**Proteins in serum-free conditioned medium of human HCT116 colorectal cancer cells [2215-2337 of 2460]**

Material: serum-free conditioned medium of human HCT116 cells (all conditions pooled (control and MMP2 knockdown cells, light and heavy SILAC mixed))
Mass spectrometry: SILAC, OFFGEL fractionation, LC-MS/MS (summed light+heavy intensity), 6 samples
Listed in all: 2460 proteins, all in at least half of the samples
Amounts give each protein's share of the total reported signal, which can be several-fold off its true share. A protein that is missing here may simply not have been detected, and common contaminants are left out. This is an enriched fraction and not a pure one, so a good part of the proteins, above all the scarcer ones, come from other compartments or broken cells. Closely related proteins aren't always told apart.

| rank | gene | protein id | name | amount (ppm) | seen in | known location |
| --- | --- | --- | --- | --- | --- | --- |
| 2215 | INTS9 | Q9NV88 | Integrator complex subunit 9 | 3.1 | 5/6 | nucleus and cytoplasm |
| 2216 | STAT1 | P42224 | Signal transducer and activator of transcription 1-alpha/beta | 3.1 | 4/6 | cytoplasm and nucleus |
| 2217 | WDR48 | Q8TAF3 | WD repeat-containing protein 48 | 3.1 | 4/6 | nucleus and cytoplasm |
| 2218 | RSL1D1 | O76021 | Ribosomal L1 domain-containing protein 1 | 3.1 | 4/6 | nucleus and nucleolus |
| 2219 | BMP4 | P12644 | Bone morphogenetic protein 4 | 3 | 3/6 | secreted and extracellular space |
| 2220 | CSK | P41240 | Tyrosine-protein kinase CSK | 3 | 4/6 | cytoplasm and cell membrane |
| 2221 | ADAM22 | Q9P0K1 | Disintegrin and metalloproteinase domain-containing protein 22 | 3 | 6/6 | cell membrane and cell projection |
| 2222 | COLGALT1 | Q8NBJ5 | Procollagen galactosyltransferase 1 | 3 | 4/6 | endoplasmic reticulum |
| 2223 | PTPN1 | P18031 | Tyrosine-protein phosphatase non-receptor type 1 | 3 | 4/6 | endoplasmic reticulum |
| 2224 | LUM | Q05443 | Lumican | 3 | 5/6 | secreted and extracellular space |
| 2225 | TLK2/TLK1 | Q86UE8 | Serine/threonine-protein kinase tousled-like 2 | 3 | 3/6 | nucleus and nucleoplasm |
| 2226 | PREPL | Q4J6C6 | Prolyl endopeptidase-like | 3 | 4/6 | cytoplasm and cytosol |
| 2227 | UBAP2 | Q5T6F2 | Ubiquitin-associated protein 2 | 3 | 4/6 | nucleus and chromosome |
| 2228 | MAPK13 | O15264 | Mitogen-activated protein kinase 13 | 3 | 4/6 |  |
| 2229 | CCDC6 | Q16204 | Coiled-coil domain-containing protein 6 | 3 | 3/6 | cytoplasm and cytoskeleton |
| 2230 | TMA16 | Q96EY4 | Translation machinery-associated protein 16 | 3 | 3/6 | nucleus |
| 2231 | POLR1A | O95602 | DNA-directed RNA polymerase I subunit RPA1 | 3 | 4/6 | nucleus and nucleolus |
| 2232 | VAV2 | P52735 | Guanine nucleotide exchange factor VAV2 | 2.9 | 5/6 |  |
| 2233 | CHST12 | Q9NRB3 | Carbohydrate sulfotransferase 12 | 2.9 | 4/6 | Golgi |
| 2234 | NFKB2 | Q00653 | Nuclear factor NF-kappa-B p100 subunit | 2.9 | 5/6 | nucleus and cytoplasm |
| 2235 | HS1BP3 | Q53T59 | HCLS1-binding protein 3 | 2.9 | 5/6 |  |
| 2236 | VAMP7 | P51809 | Vesicle-associated membrane protein 7 | 2.9 | 5/6 | cytoplasmic vesicle and secretory vesicle membrane |
| 2237 | GORASP2 | Q9H8Y8 | Golgi reassembly-stacking protein 2 | 2.9 | 4/6 | Golgi and endoplasmic reticulum |
| 2238 | BAX | Q07812 | Apoptosis regulator BAX | 2.9 | 5/6 | mitochondrion and cytoplasm |
| 2239 | EIF2B4 | Q9UI10 | Translation initiation factor eIF2B subunit delta | 2.9 | 4/6 | cytoplasm and cytosol |
| 2240 | FERMT2 | Q96AC1 | Fermitin family homolog 2 | 2.9 | 3/6 | cytoplasm and cell cortex |
| 2241 | IGFBP3 | P17936 | Insulin-like growth factor-binding protein 3 | 2.9 | 3/6 | secreted and nucleus |
| 2242 | FAF1 | Q9UNN5 | FAS-associated factor 1 | 2.9 | 5/6 | nucleus |
| 2243 | FIS1 | Q9Y3D6 | Mitochondrial fission 1 protein | 2.8 | 5/6 | mitochondrion and peroxisome |
| 2244 | NUDCD3 | Q8IVD9 | NudC domain-containing protein 3 | 2.8 | 5/6 |  |
| 2245 | TM9SF1 | O15321 | Transmembrane 9 superfamily member 1 | 2.8 | 5/6 | lysosome and cytoplasmic vesicle |
| 2246 | SORT1 | Q99523 | Sortilin | 2.8 | 3/6 | Golgi and endosome membrane |
| 2247 | SLC38A10 | Q9HBR0 | Solute carrier family 38 member 10 | 2.8 | 3/6 | membrane |
| 2248 | MERTK | Q12866 | Tyrosine-protein kinase Mer | 2.8 | 5/6 | cell membrane |
| 2249 | NCAPD2 | Q15021 | Condensin complex subunit 1 | 2.8 | 5/6 | nucleus and cytoplasm |
| 2250 | ACOT13 | Q9NPJ3 | Acyl-coenzyme A thioesterase 13 | 2.8 | 3/6 | cytoplasm and cytosol |
| 2251 | PYCR2 | Q96C36 | Pyrroline-5-carboxylate reductase 2 | 2.8 | 4/6 | cytoplasm and mitochondrion |
| 2252 | CHSY1 | Q86X52 | Chondroitin sulfate synthase 1 | 2.7 | 4/6 | Golgi and secreted |
| 2253 | RBBP5 | Q15291 | Retinoblastoma-binding protein 5 | 2.7 | 3/6 | nucleus |
| 2254 | TRIOBP | Q9H2D6 | TRIO and F-actin-binding protein | 2.7 | 4/6 | nucleus and cytoplasm |
| 2255 | KPNA1 | P52294 | Importin subunit alpha-5 | 2.7 | 4/6 | cytoplasm and nucleus |
| 2256 | UBL4A | P11441 | Ubiquitin-like protein 4A | 2.7 | 3/6 | cytoplasm and cytosol |
| 2257 | ATG4B | Q9Y4P1 | Cysteine protease ATG4B | 2.6 | 4/6 | cytoplasm and cytosol |
| 2258 | SH3GL1 | Q99961 | Endophilin-A2 | 2.6 | 4/6 | cytoplasm and early endosome membrane |
| 2259 | TIMP3 | P35625 | Metalloproteinase inhibitor 3 | 2.6 | 4/6 | secreted and extracellular space |
| 2260 | STRBP | Q96SI9 | Spermatid perinuclear RNA-binding protein | 2.6 | 3/6 | cytoplasm |
| 2261 | ITGBL1 | O95965 | Integrin beta-like protein 1 | 2.6 | 5/6 | secreted |
| 2262 | TPD52L1 | Q16890 | Tumor protein D53 | 2.6 | 3/6 |  |
| 2263 | RAVER1 | Q8IY67 | Ribonucleoprotein PTB-binding 1 | 2.6 | 3/6 | nucleus and cytoplasm |
| 2264 | TUBB6 | Q9BUF5 | Tubulin beta-6 chain | 2.5 | 4/6 | cytoplasm and cytoskeleton |
| 2265 | RFNG | Q9Y644 | Beta-1,3-N-acetylglucosaminyltransferase radical fringe | 2.5 | 3/6 | Golgi |
| 2266 | CHAMP1 | Q96JM3 | Chromosome alignment-maintaining phosphoprotein 1 | 2.5 | 3/6 | nucleus and chromosome |
| 2267 | PPP4R3B | Q5MIZ7 | Serine/threonine-protein phosphatase 4 regulatory subunit 3B | 2.5 | 3/6 | cytoplasm and cytoskeleton |
| 2268 | RBM26 | Q5T8P6 | RNA-binding protein 26 | 2.5 | 4/6 |  |
| 2269 | AP1M2 | Q9Y6Q5 | AP-1 complex subunit mu-2 | 2.5 | 5/6 | Golgi and cytoplasmic vesicle |
| 2270 | UBE4A | Q14139 | Ubiquitin conjugation factor E4 A | 2.5 | 4/6 | cytoplasm |
| 2271 | UBE2G1 | P62253 | Ubiquitin-conjugating enzyme E2 G1 | 2.5 | 3/6 |  |
| 2272 | BAG5 | Q9UL15 | BAG family molecular chaperone regulator 5 | 2.5 | 4/6 |  |
| 2273 | EVPL | Q92817 | Envoplakin | 2.5 | 3/6 | cell junction and desmosome |
| 2274 | YY1 | P25490 | Transcriptional repressor protein YY1 | 2.5 | 3/6 | nucleus |
| 2275 | PDE12 | Q6L8Q7 | 2',5'-phosphodiesterase 12 | 2.4 | 4/6 | mitochondrion |
| 2276 | BIRC6 | Q9NR09 | Dual E2 ubiquitin-conjugating enzyme/E3 ubiquitin-protein ligase BIRC6 | 2.4 | 6/6 | Golgi and endosome |
| 2277 | PRPF38B | Q5VTL8 | Pre-mRNA-splicing factor 38B | 2.4 | 5/6 | nucleus |
| 2278 | GEMIN6 | Q8WXD5 | Gem-associated protein 6 | 2.4 | 4/6 | nucleus and nucleoplasm |
| 2279 | ERLEC1 | Q96DZ1 | Endoplasmic reticulum lectin 1 | 2.4 | 4/6 | endoplasmic reticulum |
| 2280 | NPW | Q8N729 | Neuropeptide W | 2.4 | 3/6 | secreted |
| 2281 | SCARB1 | Q8WTV0 | Scavenger receptor class B member 1 | 2.4 | 3/6 | cell membrane and membrane |
| 2282 | ITGAV | P06756 | Integrin alpha-V | 2.4 | 4/6 | cell membrane and cell junction |
| 2283 | SART1 | O43290 | U4/U6.U5 tri-snRNP-associated protein 1 | 2.3 | 3/6 | nucleus |
| 2284 | ATP6V1G1/ATP6V1G2 | O75348 | V-type proton ATPase subunit G 1 | 2.3 | 4/6 | apical cell membrane |
| 2285 | PPCDC | Q96CD2 | Phosphopantothenoylcysteine decarboxylase | 2.3 | 3/6 |  |
| 2286 | CDC123 | O75794 | Translation initiation factor eIF2 assembly protein | 2.3 | 5/6 | cytoplasm |
| 2287 | SAMHD1 | Q9Y3Z3 | Deoxynucleoside triphosphate triphosphohydrolase SAMHD1 | 2.3 | 3/6 | nucleus and chromosome |
| 2288 | BABAM1 | Q9NWV8 | BRISC and BRCA1-A complex member 1 | 2.3 | 3/6 | cytoplasm and nucleus |
| 2289 | LRP6 | O75581 | Low-density lipoprotein receptor-related protein 6 | 2.2 | 3/6 | cell membrane and endoplasmic reticulum |
| 2290 | CHAF1B | Q13112 | Chromatin assembly factor 1 subunit B | 2.2 | 3/6 | nucleus and cytoplasm |
| 2291 | NUDT12 | Q9BQG2 | NAD-capped RNA hydrolase NUDT12 | 2.2 | 4/6 | cytoplasm and peroxisome |
| 2292 | GOLGA4 | Q13439 | Golgin subfamily A member 4 | 2.2 | 4/6 | cytoplasm and Golgi |
| 2293 | CACTIN | Q8WUQ7 | Splicing factor Cactin | 2.2 | 3/6 | nucleus and cytoplasm |
| 2294 | GIT1 | Q9Y2X7 | ARF GTPase-activating protein GIT1 | 2.2 | 5/6 | cytoplasm and synapse |
| 2295 | C2orf69 | Q8N8R5 | Mitochondrial protein C2orf69 | 2.2 | 6/6 | mitochondrion |
| 2296 | ASAH1 | Q13510 | Acid ceramidase | 2.2 | 3/6 | lysosome and secreted |
| 2297 | CBWD5 | Q5RIB5 | COBW domain-containing protein 1 | 2.1 | 5/6 |  |
| 2298 | MOV10 | Q9HCE1 | Helicase MOV-10 | 2.1 | 3/6 | cytoplasm and p-body |
| 2299 | OXSM | Q9NWU1 | 3-oxoacyl-[acyl-carrier-protein] synthase, mitochondrial | 2.1 | 3/6 | mitochondrion |
| 2300 | RNF20 | Q5VTR2 | E3 ubiquitin-protein ligase BRE1A | 2.1 | 3/6 | nucleus |
| 2301 | KREMEN1 | Q96MU8 | Kremen protein 1 | 2.1 | 4/6 | cell membrane |
| 2302 | USP24 | Q9UPU5 | Ubiquitin carboxyl-terminal hydrolase 24 | 2.1 | 4/6 |  |
| 2303 | MAVS | Q7Z434 | Mitochondrial antiviral-signaling protein | 2.1 | 3/6 | mitochondrion and peroxisome |
| 2304 | RING1 | Q06587 | E3 ubiquitin-protein ligase RING1 | 2.1 | 5/6 | nucleus |
| 2305 | GPALPP1 | Q8IXQ4 | GPALPP motifs-containing protein 1 | 2.1 | 4/6 |  |
| 2306 | EED | O75530 | Polycomb protein EED | 2.1 | 4/6 | nucleus and chromosome |
| 2307 | CTDP1 | Q9Y5B0 | RNA polymerase II subunit A C-terminal domain phosphatase | 2 | 3/6 | nucleus and cytoplasm |
| 2308 | CNTN1 | Q12860 | Contactin-1 | 2 | 3/6 | cell membrane |
| 2309 | FNBP4 | Q8N3X1 | Formin-binding protein 4 | 2 | 4/6 |  |
| 2310 | MFAP1 | P55081 | Microfibrillar-associated protein 1 | 2 | 3/6 | nucleus |
| 2311 | IFIT5 | Q13325 | Interferon-induced protein with tetratricopeptide repeats 5 | 2 | 4/6 | cell projection and ruffle membrane |
| 2312 | CNOT1 | A5YKK6 | CCR4-NOT transcription complex subunit 1 | 2 | 4/6 | cytoplasm and p-body |
| 2313 | WNT16 | Q9UBV4 | Protein Wnt-16 | 2 | 5/6 | secreted and extracellular space |
| 2314 | ERBB2 | P04626 | Receptor tyrosine-protein kinase erbB-2 | 2 | 3/6 | cell membrane and cell projection |
| 2315 | NAGA | P17050 | Alpha-N-acetylgalactosaminidase | 2 | 3/6 | lysosome |
| 2316 | TEAD1 | P28347 | Transcriptional enhancer factor TEF-1 | 1.9 | 4/6 | nucleus |
| 2317 | SREK1 | Q8WXA9 | Splicing regulatory glutamine/lysine-rich protein 1 | 1.9 | 3/6 | nucleus |
| 2318 | RAB35 | Q15286 | Ras-related protein Rab-35 | 1.9 | 3/6 | cell membrane and membrane |
| 2319 | TGM2 | P21980 | Protein-glutamine gamma-glutamyltransferase 2 | 1.9 | 3/6 | cytoplasm and cytosol |
| 2320 | EXOSC3 | Q9NQT5 | Exosome complex component RRP40 | 1.9 | 3/6 | cytoplasm and nucleus |
| 2321 | PLAA | Q9Y263 | Phospholipase A-2-activating protein | 1.9 | 4/6 | nucleus and cytoplasm |
| 2322 | SNRNP27 | Q8WVK2 | U4/U6.U5 small nuclear ribonucleoprotein 27 kDa protein | 1.9 | 3/6 | nucleus |
| 2323 | EIF2B3 | Q9NR50 | Translation initiation factor eIF2B subunit gamma | 1.9 | 3/6 | cytoplasm and cytosol |
| 2324 | PRPF3 | O43395 | U4/U6 small nuclear ribonucleoprotein Prp3 | 1.9 | 3/6 | nucleus |
| 2325 | ITGB5 | P18084 | Integrin beta-5 | 1.9 | 3/6 | cell membrane |
| 2326 | B3GNT7 | Q8NFL0 | UDP-GlcNAc:betaGal beta-1,3-N-acetylglucosaminyltransferase 7 | 1.9 | 3/6 | Golgi |
| 2327 | PLXNA3 | P51805 | Plexin-A3 | 1.9 | 4/6 | cell membrane |
| 2328 | SRPK2 | P78362 | SRSF protein kinase 2 | 1.9 | 5/6 | cytoplasm and nucleus |
| 2329 | SULT1A2/SULT1A1 | P50226 | Sulfotransferase 1A2 | 1.9 | 4/6 | cytoplasm |
| 2330 | ZFAND5 | O76080 | AN1-type zinc finger protein 5 | 1.9 | 3/6 | cytoplasm |
| 2331 | HMGCL | P35914 | Hydroxymethylglutaryl-CoA lyase, mitochondrial | 1.9 | 4/6 | mitochondrion and peroxisome |
| 2332 | CERT1 | Q9Y5P4 | Ceramide transfer protein | 1.8 | 4/6 | cytoplasm and Golgi |
| 2333 | RAB1B/RAB1C | Q9H0U4 | Ras-related protein Rab-1B | 1.8 | 3/6 | cytoplasm and membrane |
| 2334 | XPOT | O43592 | Exportin-T | 1.8 | 3/6 | nucleus and cytoplasm |
| 2335 | XPO4 | Q9C0E2 | Exportin-4 | 1.8 | 5/6 | cytoplasm and nucleus |
| 2336 | SEC31A | O94979 | Protein transport protein Sec31A | 1.8 | 3/6 | cytoplasm and cytoplasmic vesicle |
| 2337 | NCDN | Q9UBB6 | Neurochondrin | 1.8 | 4/6 | cytoplasm and cytosol |